Homo sapiens SHF (SH2 domain-containing adapter protein F)

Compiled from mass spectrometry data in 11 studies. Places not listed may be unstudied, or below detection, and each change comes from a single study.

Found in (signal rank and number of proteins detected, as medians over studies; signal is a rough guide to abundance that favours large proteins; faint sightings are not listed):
* SK-N-BE(2) cells | no. 3200 of 7600 (1 study)
* iPSC-derived neurons | no. 3600 of 8200 (2 studies, 2200 to 5000)
* induced neurons | no. 4500 of 7600 (3 studies, 2300 to 6700)
* foreskin fibroblasts | no. 4600 of 7200 (1 study)
* induced pluripotent stem cells | no. 5000 of 7200 (1 study)

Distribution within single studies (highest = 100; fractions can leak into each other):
* CCRF-HSB-2 cells 100, NALM-16 cells 93, LC4-1 cells 90, COG-LL-402h cells 89, down to MN-60 cells 22

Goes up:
* cortical organoids (IDMA medium) vs undifferentiated iPSCs — 10-week cortical organoids differentiated from human induced pluripotent stem cells vs human induced pluripotent stem cells (UCLiOO017-A-1 line) — quantified only in IDMA organoid (n=3)
* day 1 vs day 0 of neuronal differentiation — H9 human embryonic stem cells differentiating into induced neurons by NGN2 induction — 2.7-fold (n=2)
* day 2 vs day 0 of neuronal differentiation — H9 human embryonic stem cells differentiating into induced neurons by NGN2 induction — 2.3-fold (n=2)
* day 4 vs day 0 of neuronal differentiation — H9 human embryonic stem cells differentiating into induced neurons by NGN2 induction — 1.9-fold (n=2)
* day 6 vs day 0 of neuronal differentiation — H9 human embryonic stem cells differentiating into induced neurons by NGN2 induction — 2-fold (n=2); this study has 3 more such comparisons
* day 3 of neuronal differentiation vs undifferentiated iPSCs — human KOLF2.1J iPSCs differentiated into neurons in culture — 6.2-fold (n=5)
* day 7 of neuronal differentiation vs undifferentiated iPSCs — human KOLF2.1J iPSCs differentiated into neurons in culture — 7.4-fold (n=5)
* day 10 of neuronal differentiation vs undifferentiated iPSCs — human KOLF2.1J iPSCs differentiated into neurons in culture — 8-fold (n=5)
* day 14 of neuronal differentiation vs undifferentiated iPSCs — human KOLF2.1J iPSCs differentiated into neurons in culture — 5.8-fold (n=5); this study has 2 more such comparisons
* differentiation day 2 (48 h) vs proliferating myoblasts (day -1) — immortalized human KM155C25 skeletal muscle satellite cells — 1.8-fold (n=3)
* differentiation day 3 (72 h) vs proliferating myoblasts (day -1) — immortalized human KM155C25 skeletal muscle satellite cells — 2.9-fold (n=3)
* differentiation day 4 (96 h) vs proliferating myoblasts (day -1) — immortalized human KM155C25 skeletal muscle satellite cells — 2.9-fold (n=3)

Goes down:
* FAM134A/B/C triple knockout vs wild type — day-12 induced neurons derived from human H9 embryonic stem cells — 1.6-fold (n=3)
* FAM134A/B/C and TEX264 quadruple knockout vs wild type — day-12 induced neurons derived from human H9 embryonic stem cells — 1.5-fold (n=3)
* FAM134A/B/C, TEX264 and CCPG1 quintuple knockout vs wild type — day-12 induced neurons derived from human H9 embryonic stem cells — 1.8-fold (n=3)
* day 7 of differentiation vs day 0 iPSCs — human Ff-I01 iPSCs differentiated into hepatocyte-like cells in 2D culture — 2.9-fold (n=3)
* day 17 of differentiation vs day 0 iPSCs — human Ff-I01 iPSCs differentiated into hepatocyte-like cells in 2D culture — 4.9-fold (n=2)
* day 21 of differentiation vs day 0 iPSCs — human Ff-I01 iPSCs differentiated into hepatocyte-like cells in 2D culture — 2.6-fold (n=3)